## CTHT_0038060 (Uncharacterized protein), Chaetomium thermophilum

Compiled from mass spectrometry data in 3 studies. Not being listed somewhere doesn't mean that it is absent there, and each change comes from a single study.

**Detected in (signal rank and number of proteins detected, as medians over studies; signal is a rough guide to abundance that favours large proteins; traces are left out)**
- mycelium — rank 880 of 3700 (1 study)
- cultured cells — rank 1800 of 5000 (1 study)

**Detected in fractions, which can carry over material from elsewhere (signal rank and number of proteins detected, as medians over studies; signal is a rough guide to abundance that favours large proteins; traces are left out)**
- cultured cells, high-molecular-weight SEC fractions — rank 570 of 3000 (1 study)